## Tumor necrosis factor receptor superfamily member 1A (TNFRSF1A) in Homo sapiens

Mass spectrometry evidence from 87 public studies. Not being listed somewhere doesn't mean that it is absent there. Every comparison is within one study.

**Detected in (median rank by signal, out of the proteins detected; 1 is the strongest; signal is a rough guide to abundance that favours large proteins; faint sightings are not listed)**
- urine: #520 of 1300 (4 studies, 300 to 670)
- bronchoalveolar lavage fluid: #1200 of 2000 (1 study)
- soleus muscle: #2300 of 5800 (1 study)
- MIA PaCa-2 cells: #3300 of 8600 (1 study)
- A549-ACE2 cells (Homo sapiens with Severe acute respiratory syndrome-related coronavirus): #2800 of 5700 (1 study)
- A549-ACE2 cells: #2900 of 5700 (1 study)
- A549-ACE2 cells (Homo sapiens with Severe acute respiratory syndrome coronavirus 2): #3000 of 5700 (1 study)
- IMR-90 cells: #3500 of 7500 (1 study)
- blood neutrophils: #2800 of 4700 (2 studies, 2300 to 3300)
- LM2 cells: #3700 of 7100 (1 study)
- neutrophils: #3300 of 5000 (1 study)
- A549-hACE2 cells (Homo sapiens with Severe acute respiratory syndrome coronavirus 2): #3900 of 6700 (1 study)
- A549-hACE2 cells: #3900 of 6700 (1 study)
- HFFF-TERT fibroblasts: #3700 of 5700 (1 study)
- pericytes (Homo sapiens with Human immunodeficiency virus 1 with Severe acute respiratory syndrome coronavirus 2): #4000 of 6500 (1 study)
- pericytes (Homo sapiens with Severe acute respiratory syndrome coronavirus 2): #4000 of 6500 (1 study)
- TEX cells: #4200 of 6800 (1 study)
- A549 cells: #4500 of 7500 (5 studies, 2200 to 4900)
- MDA-MB-231 cells: #5100 of 9400 (1 study)
- mesenchymal stem cells: #4300 of 6800 (1 study)
- BT-549 cells: #4500 of 7200 (2 studies, 4100 to 4900)
- Huh7 cells: #5300 of 9100 (2 studies, 3800 to 6700)
- mesangial cells: #4600 of 6800 (1 study)
- GAMG cells: #4900 of 7400 (1 study)
- valve interstitial cells: #5000 of 7600 (1 study)
- HT-1080 cells: #5500 of 8500 (2 studies, 5400 to 5600)
- ARPE-19 cells: #5500 of 8300 (1 study)
- aortic endothelial cells: #5700 of 8600 (1 study)
- 1321N1 cells: #6500 of 11000 (1 study)
- liver endothelial cells: #5900 of 8400 (1 study)
- HEK293 cells: #6600 of 9900 (2 studies, 6100 to 7000)
- LS180 cells: #7500 of 11000 (1 study)

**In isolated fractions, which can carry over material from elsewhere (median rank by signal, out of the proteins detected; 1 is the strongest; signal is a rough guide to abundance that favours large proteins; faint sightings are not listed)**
- colorectal cancer organoids, culture medium: #450 of 3700 (1 study)
- MIA PaCa-2 cells, cell surface: #400 of 1300 (1 study)
- MIA PaCa-2 cells, culture medium: #560 of 2600 (2 studies, 450 to 670)
- myoblasts, membranes: #700 of 3000 (1 study)
- IMR-90 cells, insoluble fraction: #1900 of 7300 (1 study)
- A549 cells, late endosomes (Homo sapiens with Influenza A virus): #1900 of 7200 (1 study)

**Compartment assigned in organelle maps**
- endoplasmic reticulum (UniProt gives cell membrane and Golgi): A549 cells
- golgi apparatus: SGBS adipocytes
- lysosome (UniProt gives cell membrane and Golgi): SGBS preadipocytes

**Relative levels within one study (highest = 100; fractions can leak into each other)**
- autonomic ganglia cancer cell lines 100, central nervous system cancer cell lines 79, biliary tract cancer cell lines 79, pleura cancer cell lines 78, down to haematopoietic and lymphoid cancer cell lines 36
- BT-549 cells 100, HCC1954 cells 43, HCC1569 cells 43, HCC1937 cells 36, down to SK-BR-3 cells 26
- BT-549 cells 100, MDA-MB-231 cells 17, HCC1937 cells 16, SUM185PE cells 15, down to MDA-MB-453 cells 11
- COG-LL-317 cells 100, COG-LL-355h cells 46, ALL-PO cells 42, COG-LL-332h cells 40, down to MN-60 cells 11
- fractions of MDA-MB-231 cells: small extracellular vesicles 100, blebbisomes 67, large extracellular vesicles 35, motile vesicles 29

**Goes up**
- concentrated conditioned medium of human bone marrow-derived multipotent stromal cells cultured in serum-free medium | CHIR99021 vs untreated | 1.9-fold (n=4)
- primary human intrahepatic cholangiocytes grown in culture | 3 µM Compound X (18 h) vs DMSO vehicle | 1.7-fold (n=3)
- cultured human cells (FamC set) | Torin plus ATR inhibitor vs Torin alone | 2.1-fold (n=4)
- cultured human cells (FamB set) | Torin plus ATR inhibitor vs Torin alone | 2.3-fold (n=4)
- embryoid bodies differentiated from human HS980 embryonic stem cells vs human HS980 embryonic stem cells | embryoid body differentiation vs undifferentiated stem cells | 1.6-fold (n=3)
- human Hap1 cells | chloroquine vs untreated, both DDI2 knockout | 4.4-fold (n=2)
- human HCT116 cells with auxin-inducible degron-tagged UPF1 | auxin-induced UPF1 depletion (12 h) vs DMSO | 1.6-fold (n=3)
- human HEK-293 cells | ferric ammonium citrate vs vehicle | 1.8-fold (n=3)
- human HMC3 microglial cells | Torin2 (24 h) vs DMSO | 3.4-fold (n=3)
- secreted proteins in serum-free conditioned medium of human HS-5 bone marrow stromal cells | LYN knockout vs wild type | quantified only in LYN KO (n=3)
- human HT-1080 fibrosarcoma cells | elesclomol with CuCl2 vs vehicle (DMSO) | 1.5-fold (n=3)
- human HT-1080 fibrosarcoma cells | RSL3 vs vehicle (DMSO) | 1.3-fold (n=3)
- human Huh7 hepatoma cells | 10 mM FAC vs untreated | 2.6-fold (n=4)
- human Huh7 hepatoma cells | 1 mM FAC with copper vs untreated | 1.5-fold (n=4)
- human Huh7 hepatoma cells | 10 mM FAC with copper vs untreated | 2.2-fold (n=4)
- human K029A melanoma cells | pitavastatin (24 h) vs DMSO, in BRAF-inhibitor resistant cells | 2.5-fold (n=3)
- human K029A melanoma cells | chronic BRAF-inhibitor resistant vs parental, both DMSO-treated | 2.2-fold (n=3)
- chronically BRAF-inhibitor adapted human K029A melanoma cells | pitavastatin (24 h) vs DMSO, in LacZ-expressing cells | 1.8-fold (n=3)
- lysosomes isolated by Lyso-IP from human K562 CRISPRi cells (total lysosomal extract) | ATP6V1E1 knockdown vs non-targeting control | 4.5-fold (n=3)
- membrane proteins from human lung adenocarcinoma cell lines | CL1-5 cell line vs CL1-0 cell line | quantified only in CL1-5 (n=3)
- human MDA-MB-231 breast cancer cells | palbociclib (7 days) vs DMSO, in serum-containing medium | 2.1-fold (n=2)
- human MDA-MB-231 breast cancer cells | palbociclib (7 days) vs DMSO, serum-free medium for the last 24 h | 1.3-fold (n=3)
- human OCI-Ly8 diffuse large B cell lymphoma cells | EZH2 inhibitor vs DMSO | 2-fold (n=4)
- human OCI-Ly8 diffuse large B cell lymphoma cells | DOT1L inhibitor plus EZH2 inhibitor vs DMSO | 3.9-fold (n=4)
- human SH-SY5Y neuroblastoma cells | differentiation for 10 days vs undifferentiated, wild type | 2.5-fold (n=3)
- human SU-DHL-6 diffuse large B cell lymphoma cells | DOT1L inhibitor plus EZH2 inhibitor vs DMSO | 1.8-fold (n=4)
- small extracellular vesicles from human triple-negative breast cancer cells | chloroquine vs untreated | 1.5-fold (n=3)
- small extracellular vesicles from human triple-negative breast cancer cells | chloroquine vs untreated, both in MAP1LC3B knockout | 1.8-fold (n=2)
- urine of adult people | CKD stage 3 vs healthy controls | 2.9-fold (n=6)
- urine of adult people | CKD stage 5 vs healthy controls | 2.3-fold (n=6)
- urine of adult people | CKD stage 5 vs CKD stage 1 | 2.3-fold (n=9)
- urine of people in living kidney transplantation | recipients 4 weeks after transplantation vs donors before transplantation | 2.5-fold (n=23)
- urine of people in living kidney transplantation | recipients 1 year after transplantation vs donors before transplantation | 3.4-fold (n=4)

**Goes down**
- human A549 lung adenocarcinoma cells | bleomycin (60 ug/mL, 72 h) vs DMSO control | 1.9-fold (n=5)
- human A549 lung epithelial cells | A. baumannii outer membrane vesicles (100 μg/ml, 3 h) vs PBS | 2.9-fold (n=5)
- human A549 lung carcinoma cells | PRDX6 knockdown vs control siRNA | 1.9-fold (n=3)
- human A549 lung carcinoma cells | PRDX6 knockdown vs control siRNA, both with 4 Gy ionizing radiation | 2-fold (n=3)
- human A549-ACE2 cells | SARS-CoV-2 infection (24 h) vs uninfected | 1.5-fold (n=2)
- cerebrospinal fluid from human patients | subarachnoid hemorrhage vs control | 2.4-fold (n=4)
- human HFFF-TERT fibroblasts | vaccinia virus 12 h vs 18 h mock | 2.1-fold (n=3)
- human HFFF-TERT fibroblasts | vaccinia virus 18 h vs 18 h mock | 2.5-fold (n=3)
- human HFFF-TERT telomerase-immortalised foreskin fibroblasts | MVA infection (4 h) vs mock-infected | 1.9-fold (n=2)
- human HFFF-TERT telomerase-immortalised foreskin fibroblasts | MVA infection (8 h) vs mock-infected | 2.6-fold (n=2)
- human HFFF-TERT telomerase-immortalised foreskin fibroblasts | MVA infection (12 h) vs mock-infected | 3.3-fold (n=2)
- human HFFF-TERT telomerase-immortalised foreskin fibroblasts | MVA infection (18 h) vs mock-infected | 3.8-fold (n=2)
- human HFFF-TERT telomerase-immortalised foreskin fibroblasts | MVA infection with cytosine arabinoside (18 h) vs mock-infected | 1.7-fold (n=2)
- human HT-1080 cells | NCGC-6782 (1 µM, 24 h) vs DMSO | 2.2-fold (n=4)
- proliferative early-passage human IMR90 lung fibroblasts | Inflachromene (5 days) vs untreated | 1.9-fold (n=3)
- human JMSU1 bladder cancer cells | erdafitinib-resistant vs parental | 2-fold (n=3)
- human K029A melanoma cells | pitavastatin plus GGPP vs pitavastatin alone, in BRAF-inhibitor resistant cells | 2.3-fold (n=3)
- early-stage non-small cell lung cancer tumours | large cell neuroendocrine carcinoma vs adenocarcinoma | 1.4-fold (n=10)
- human MD55A3 melanoma cells | IFNγ (250 U/ml, 48 h) vs untreated | quantified only in Untreated (n=2)
- serum-free culture medium of human MDA-MB-231 breast cancer cells | palbociclib (7 days) vs DMSO | 1.3-fold (n=3)
- human MDA-MB-231 triple-negative breast cancer cells | TR-57 (150 nM, 48 h) vs DMSO vehicle | 28-fold (n=11)
- human NCI-H1944 lung adenocarcinoma cells | IFN-γ (24 h) vs no IFN-γ, both with PTP4A1 siRNA | 1.4-fold (n=3)
- human PANC-1 pancreatic carcinoma cells | vvDD-IL15 vaccinia virus infection vs mock | 1.4-fold (n=4)
- human PANC-1 pancreatic carcinoma cells | vvDD-IL2 vaccinia virus infection vs mock | 1.4-fold (n=4)
- human PANC-1 pancreatic cancer cells | PRLX-93936 (500 nM, 10 h) vs DMSO | 2.1-fold (n=3)
- human PANC-1 pancreatic cancer cells | RMC-7977 (168 h) vs DMSO | 2-fold (n=3)
- human PaTu-8902 pancreatic cancer cells | 500 nM brequinar (7 days) vs DMSO | 1.7-fold (n=3)
- human PaTu-8902 pancreatic cancer cells | 5 uM brequinar (7 days) vs DMSO | 2.3-fold (n=3)
- human induced pluripotent stem cell-derived retinal pigment epithelium monolayers | 12 h after enzymatic dissociation vs undissociated monolayer | 1.3-fold (n=3)
- human induced pluripotent stem cell-derived retinal pigment epithelium monolayers | 48 h after enzymatic dissociation vs undissociated monolayer | 1.7-fold (n=3)
- in vitro differentiated human SGBS adipocytes | 10 µM TBBPA vs DMSO (8 days) | 1.6-fold (n=4)

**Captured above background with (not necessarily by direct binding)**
- anti-HA pull-downs from human A549 cells constitutively expressing HA-tagged proteins | HA-calnexin pull-down vs HA tag alone, mock-infected | quantified only in CNX mock (n=4)
- anti-HA pull-downs from human A549 cells expressing HA-tagged viral proteins | HA-SARS-CoV-2 ORF3 pull-down vs control pull-down | 5.8-fold (n=4)
- streptavidin pull-downs of surface proximity-biotinylated proteins from human BLM melanoma cells | anti-PD-L1 proximity biotinylation pull-down vs IgG1 isotype control | 2.9-fold (n=3)
- TNF receptor complexes pulled down with TNF from human melanoma cells | biotinylated TNF pulldown vs unlabeled TNF control | 48-fold (n=3)

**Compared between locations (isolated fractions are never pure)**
- extracellular vesicles from conditioned medium of human Jurkat cells | 100,000 g pellet vs 10,000 g pellet | 7.4-fold higher (n=3)
- extracellular vesicles from human MDA-MB-231 breast cancer cells | MoVes vs small EVs | 3.1-fold lower (n=3)